Title: MGAL_10B048611 (Endoplasmic reticulum transmembrane protein), Mytilus galloprovincialis [A0A8B6F1D8]

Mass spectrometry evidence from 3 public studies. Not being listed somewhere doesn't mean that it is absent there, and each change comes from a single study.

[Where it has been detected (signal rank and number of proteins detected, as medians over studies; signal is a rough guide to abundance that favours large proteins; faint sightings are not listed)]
- oocytes: rank 340 of 2700 (1 study)
- gill: rank 630 of 3600 (1 study)
- hemocytes: rank 490 of 1100 (1 study)